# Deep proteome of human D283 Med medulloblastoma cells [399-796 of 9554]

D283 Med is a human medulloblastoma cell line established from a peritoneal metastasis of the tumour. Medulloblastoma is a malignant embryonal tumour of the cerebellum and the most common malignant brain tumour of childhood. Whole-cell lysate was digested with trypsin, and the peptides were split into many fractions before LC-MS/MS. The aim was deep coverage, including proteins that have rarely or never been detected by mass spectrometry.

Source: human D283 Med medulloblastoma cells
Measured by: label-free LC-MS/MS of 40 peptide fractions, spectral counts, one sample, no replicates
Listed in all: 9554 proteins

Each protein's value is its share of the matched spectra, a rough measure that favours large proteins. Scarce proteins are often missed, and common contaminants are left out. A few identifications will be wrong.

399. RRP12 — 390 ppm
400. LIG3 — 390 ppm
401. MCM6 — 390 ppm
402. TOMM40 — 390 ppm
403. PHB1 — 390 ppm
404. RPS11 — 390 ppm
405. ACADVL — 390 ppm
406. RPL18A — 390 ppm
407. POLR2B — 390 ppm
408. LMNB2 — 390 ppm
409. PSMD2 — 380 ppm
410. PTBP2 — 380 ppm
411. SMU1 — 380 ppm
412. ATP5PB — 380 ppm
413. HNRNPH3 — 380 ppm
414. NCAPD2 — 380 ppm
415. RPL18 — 380 ppm
416. ELP1 — 380 ppm
417. NSD2 — 380 ppm
418. URB1 — 380 ppm
419. MAN2A1 — 380 ppm
420. ZNF638 — 380 ppm
421. NME1 — 380 ppm
422. ATP5F1C — 380 ppm
423. ARID2 — 380 ppm
424. ANXA5 — 380 ppm
425. RPL23 — 370 ppm
426. PGD — 370 ppm
427. PDIA6 — 370 ppm
428. MAP1B — 370 ppm
429. INA — 370 ppm
430. PPP6R3 — 370 ppm
431. PPP1CA — 370 ppm
432. CANX — 370 ppm
433. PSMD11 — 370 ppm
434. RAB7A — 370 ppm
435. ARFGEF1 — 370 ppm
436. NSF — 370 ppm
437. PPP2R1A — 370 ppm
438. BCLAF1 — 370 ppm
439. HSPA4 — 370 ppm
440. TANC1 — 370 ppm
441. TRIP12 — 370 ppm
442. CCAR1 — 360 ppm
443. PLXNB2 — 360 ppm
444. SNRNP40 — 360 ppm
445. WDR77 — 360 ppm
446. NOP2 — 360 ppm
447. PBRM1 — 360 ppm
448. DNAJC13 — 360 ppm
449. SPEN — 360 ppm
450. RPL13 — 360 ppm
451. PFKM — 360 ppm
452. DHX8 — 360 ppm
453. PSPC1 — 360 ppm
454. TRMT10C — 360 ppm
455. RPL32 — 360 ppm
456. ZNF512 — 360 ppm
457. RIF1 — 360 ppm
458. FLOT1 — 360 ppm
459. MARS1 — 360 ppm
460. WDR3 — 360 ppm
461. CASZ1 — 360 ppm
462. SUN2 — 360 ppm
463. FXR1 — 360 ppm
464. OGT — 360 ppm
465. NCKAP1 — 360 ppm
466. NBAS — 360 ppm
467. CHD8 — 350 ppm
468. CEP170 — 350 ppm
469. NEFM — 350 ppm
470. THOC2 — 350 ppm
471. HLTF — 350 ppm
472. IMPDH2 — 350 ppm
473. MCM7 — 350 ppm
474. DARS2 — 350 ppm
475. ATP5PO — 350 ppm
476. CSTF3 — 350 ppm
477. ANXA2 — 350 ppm
478. KIDINS220 — 350 ppm
479. RAN — 350 ppm
480. RPS27A — 350 ppm
481. NF1 — 350 ppm
482. EIF2S3 — 350 ppm
483. BRIX1 — 350 ppm
484. PNPT1 — 350 ppm
485. NIPBL — 350 ppm
486. SMG1 — 350 ppm
487. ATP6V1B2 — 350 ppm
488. KDM1A — 350 ppm
489. RPS16 — 350 ppm
490. TUBB4B — 350 ppm
491. SRSF3 — 350 ppm
492. PTPRF — 350 ppm
493. GTPBP4 — 350 ppm
494. CTR9 — 340 ppm
495. BPTF — 340 ppm
496. ACTN4 — 340 ppm
497. NYNRIN — 340 ppm
498. RCC1 — 340 ppm
499. G3BP2 — 340 ppm
500. AP2A1 — 340 ppm
501. FKBP10 — 340 ppm
502. BUB3 — 340 ppm
503. LIMCH1 — 340 ppm
504. TCF20 — 340 ppm
505. ZMYM4 — 340 ppm
506. PCBP2 — 340 ppm
507. RTN4 — 340 ppm
508. CRYAB — 340 ppm
509. PITRM1 — 340 ppm
510. RBM12B — 340 ppm
511. USP7 — 340 ppm
512. RPL14 — 340 ppm
513. CPSF1 — 340 ppm
514. RBBP4 — 340 ppm
515. TBL3 — 340 ppm
516. HSPH1 — 330 ppm
517. NUP160 — 330 ppm
518. FARSA — 330 ppm
519. VCP — 330 ppm
520. PROM1 — 330 ppm
521. TBCD — 330 ppm
522. ANKRD17 — 330 ppm
523. RBM15 — 330 ppm
524. NUP98 — 330 ppm
525. TPP2 — 330 ppm
526. PSMC2 — 330 ppm
527. EIF2S1 — 330 ppm
528. PLOD1 — 330 ppm
529. MTREX — 330 ppm
530. PATZ1 — 330 ppm
531. CTCF — 330 ppm
532. ETFA — 330 ppm
533. PHC2 — 330 ppm
534. ZMYM2 — 330 ppm
535. NOL11 — 330 ppm
536. CDC5L — 330 ppm
537. ITGAV — 330 ppm
538. SMC3 — 320 ppm
539. GBF1 — 320 ppm
540. RBM39 — 320 ppm
541. LONP1 — 320 ppm
542. XRN2 — 320 ppm
543. CSNK2A1 — 320 ppm
544. CSTF1 — 320 ppm
545. YTHDC2 — 320 ppm
546. YWHAE — 320 ppm
547. DNM2 — 320 ppm
548. NUP214 — 320 ppm
549. KHDRBS1 — 320 ppm
550. ATP6V1A — 320 ppm
551. ABCC1 — 320 ppm
552. RECQL — 320 ppm
553. PTK7 — 320 ppm
554. KIF5B — 320 ppm
555. RUVBL2 — 320 ppm
556. ALMS1 — 320 ppm
557. UQCRC1 — 320 ppm
558. RPS12 — 320 ppm
559. VIRMA — 320 ppm
560. NCLN — 320 ppm
561. INTS1 — 320 ppm
562. MCMBP — 320 ppm
563. RAB1A — 320 ppm
564. GLUD1 — 320 ppm
565. CTNNB1 — 320 ppm
566. TRIO — 320 ppm
567. EXOSC10 — 320 ppm
568. ITGB1 — 310 ppm
569. LETM1 — 310 ppm
570. PSMC1 — 310 ppm
571. ACAA2 — 310 ppm
572. ATM — 310 ppm
573. PPIA — 310 ppm
574. DDOST — 310 ppm
575. TTC28 — 310 ppm
576. CAPN1 — 310 ppm
577. RARS1 — 310 ppm
578. KEAP1 — 310 ppm
579. CAT — 310 ppm
580. VRK1 — 310 ppm
581. NUP50 — 310 ppm
582. DDX6 — 310 ppm
583. UBTF — 310 ppm
584. GRSF1 — 310 ppm
585. MSH2 — 310 ppm
586. USP36 — 310 ppm
587. VPS13C — 310 ppm
588. DLAT — 310 ppm
589. NES — 310 ppm
590. PELP1 — 310 ppm
591. CA4 — 310 ppm
592. SPTBN2 — 310 ppm
593. SNRPD3 — 310 ppm
594. MED14 — 310 ppm
595. PUF60 — 310 ppm
596. KIF21B — 310 ppm
597. H2BC11/H2BC17/H2BC3/… — 310 ppm
598. CPS1 — 310 ppm
599. EIF4G2 — 310 ppm
600. EIF4A3 — 310 ppm
601. AHCY — 300 ppm
602. ILVBL — 300 ppm
603. RPS9 — 300 ppm
604. TUBGCP2 — 300 ppm
605. AKAP9 — 300 ppm
606. PMPCB — 300 ppm
607. VWA8 — 300 ppm
608. RREB1 — 300 ppm
609. CAPZB — 300 ppm
610. USP34 — 300 ppm
611. SRCAP — 300 ppm
612. ZC3H7B — 300 ppm
613. TARS1 — 300 ppm
614. NSD1 — 300 ppm
615. CASK — 300 ppm
616. SUGP2 — 300 ppm
617. SNRPD1 — 300 ppm
618. USP9X — 300 ppm
619. SEC31A — 300 ppm
620. PLS3 — 300 ppm
621. POLD1 — 300 ppm
622. SRP72 — 300 ppm
623. POLR3A — 300 ppm
624. SKIC2 — 300 ppm
625. PDHA1 — 300 ppm
626. UTP15 — 300 ppm
627. NUP133 — 300 ppm
628. ATXN2L — 300 ppm
629. KPNA2 — 300 ppm
630. DDX39B — 300 ppm
631. AFDN — 300 ppm
632. MED1 — 290 ppm
633. IPO9 — 290 ppm
634. BTAF1 — 290 ppm
635. GTF3C4 — 290 ppm
636. AGPAT1 — 290 ppm
637. PGAM5 — 290 ppm
638. LRBA — 290 ppm
639. DDX23 — 290 ppm
640. IPO4 — 290 ppm
641. GRB2 — 290 ppm
642. TARDBP — 290 ppm
643. UTRN — 290 ppm
644. MVP — 290 ppm
645. HELZ — 290 ppm
646. DYNC1LI1 — 290 ppm
647. RAB3GAP2 — 290 ppm
648. PSAT1 — 290 ppm
649. SNRPD2 — 290 ppm
650. USP39 — 290 ppm
651. TNPO2 — 290 ppm
652. RNPEP — 290 ppm
653. TUBG1 — 290 ppm
654. SMARCC2 — 290 ppm
655. SEC23A — 290 ppm
656. XPO5 — 290 ppm
657. ZNF532 — 290 ppm
658. TPD52 — 290 ppm
659. EHMT2 — 290 ppm
660. NARS1 — 290 ppm
661. ECH1 — 290 ppm
662. FAM120A — 290 ppm
663. GPI — 290 ppm
664. DCAF1 — 290 ppm
665. CHD7 — 290 ppm
666. SBF1 — 280 ppm
667. TBL1XR1 — 280 ppm
668. GALNT2 — 280 ppm
669. RPL5 — 280 ppm
670. HERC1 — 280 ppm
671. HP1BP3 — 280 ppm
672. MED12 — 280 ppm
673. ATIC — 280 ppm
674. EIF2B4 — 280 ppm
675. HMGB2 — 280 ppm
676. AGL — 280 ppm
677. WDR36 — 280 ppm
678. MOGS — 280 ppm
679. RFC2 — 280 ppm
680. SORBS2 — 280 ppm
681. RPL37A — 280 ppm
682. FUS — 280 ppm
683. PDHB — 280 ppm
684. AARS1 — 280 ppm
685. ACOT9 — 280 ppm
686. ZC3H14 — 280 ppm
687. ARF4 — 280 ppm
688. MSI2 — 280 ppm
689. SCARB2 — 280 ppm
690. POLDIP2 — 280 ppm
691. RALY — 280 ppm
692. SRRT — 280 ppm
693. AFG3L2 — 280 ppm
694. GTF3C2 — 280 ppm
695. TLN2 — 280 ppm
696. PI4KA — 280 ppm
697. PDCD6IP — 280 ppm
698. ANAPC1 — 280 ppm
699. PSMD3 — 280 ppm
700. TASOR — 280 ppm
701. LRRC59 — 280 ppm
702. CLASP1 — 280 ppm
703. ARID1B — 280 ppm
704. PCF11 — 280 ppm
705. DCTN1 — 280 ppm
706. ASAH1 — 280 ppm
707. STT3A — 280 ppm
708. TOPBP1 — 280 ppm
709. RPS24 — 280 ppm
710. GNL3 — 280 ppm
711. ESYT1 — 280 ppm
712. NFIB — 280 ppm
713. FSCN1 — 280 ppm
714. SUPV3L1 — 280 ppm
715. EIF5A — 270 ppm
716. IPO7 — 270 ppm
717. PRPF4 — 270 ppm
718. PSIP1 — 270 ppm
719. CSPG4 — 270 ppm
720. KIFC1 — 270 ppm
721. UHRF1 — 270 ppm
722. MDC1 — 270 ppm
723. SMPD4 — 270 ppm
724. SKIC3 — 270 ppm
725. CUL4A — 270 ppm
726. TEX10 — 270 ppm
727. HNRNPF — 270 ppm
728. RPRD2 — 270 ppm
729. EBNA1BP2 — 270 ppm
730. ASPM — 270 ppm
731. NCAM1 — 270 ppm
732. JMJD1C — 270 ppm
733. TRIM25 — 270 ppm
734. RPL27A — 270 ppm
735. DHX29 — 270 ppm
736. ZNF687 — 270 ppm
737. RRP1B — 270 ppm
738. RPS13 — 270 ppm
739. NXF1 — 270 ppm
740. URB2 — 270 ppm
741. SMC4 — 270 ppm
742. YBX3 — 270 ppm
743. DAZAP1 — 270 ppm
744. ATP5PD — 270 ppm
745. ABCB6 — 270 ppm
746. RPS7 — 270 ppm
747. BRD1 — 270 ppm
748. RPL36 — 270 ppm
749. SART3 — 270 ppm
750. API5 — 270 ppm
751. DNMT3A — 270 ppm
752. CBX2 — 270 ppm
753. FRYL — 270 ppm
754. DICER1 — 270 ppm
755. ANP32A — 270 ppm
756. MYO10 — 270 ppm
757. UMPS — 270 ppm
758. CKAP4 — 270 ppm
759. DOCK7 — 270 ppm
760. SMC2 — 260 ppm
761. FAM98B — 260 ppm
762. GTF3C5 — 260 ppm
763. NOL10 — 260 ppm
764. PCM1 — 260 ppm
765. CRYBG3 — 260 ppm
766. GATAD2B — 260 ppm
767. MMS19 — 260 ppm
768. EHD1 — 260 ppm
769. FARP1 — 260 ppm
770. ARCN1 — 260 ppm
771. POLE — 260 ppm
772. RAB2A — 260 ppm
773. AGO2 — 260 ppm
774. MYO1B — 260 ppm
775. STRBP — 260 ppm
776. EIF5B — 260 ppm
777. CLUH — 260 ppm
778. MRC2 — 260 ppm
779. PRXL2A — 260 ppm
780. DNAJA2 — 260 ppm
781. TASOR2 — 260 ppm
782. CENPB — 260 ppm
783. PUM3 — 260 ppm
784. CDK11B — 260 ppm
785. PAPSS1 — 260 ppm
786. INPPL1 — 260 ppm
787. AP3D1 — 260 ppm
788. TP53BP1 — 260 ppm
789. WIZ — 260 ppm
790. SF3A3 — 260 ppm
791. WDR5 — 260 ppm
792. TRMT1L — 260 ppm
793. CKB — 260 ppm
794. RBM10 — 260 ppm
795. NCKAP5 — 260 ppm
796. MYH10 — 260 ppm